**Protein phosphatase inhibitor 2 family member B (PPP1R2B) in Homo sapiens**

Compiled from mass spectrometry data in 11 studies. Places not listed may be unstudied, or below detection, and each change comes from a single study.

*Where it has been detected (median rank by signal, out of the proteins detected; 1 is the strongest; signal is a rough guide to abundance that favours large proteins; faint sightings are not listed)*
- neural retina; no. 520 of 810 (1 study)
- aortic smooth muscle cells; no. 2100 of 5300 (1 study)
- HT-29 cells; no. 3000 of 9400 (2 studies, 2800 to 3200)
- spleen; no. 2100 of 3200 (1 study)
- colorectal cancer organoids; no. 3100 of 6400 (1 study)
- THP-1 macrophages; no. 3100 of 4800 (1 study)
- DKFZ-BT40 cells; no. 3600 of 5600 (1 study)
- THP-1 cells; no. 4000 of 5900 (1 study)
- DKFZ-BT66 cells; no. 3900 of 5700 (1 study)
- fibroblasts; no. 4600 of 6800 (1 study)

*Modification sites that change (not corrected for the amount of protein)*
- S121 phosphorylation (Q6NXS1): PPP1R9B knockout vs parental cells — human MDA-MB-231 breast cancer cells — 5.8x higher (n=3)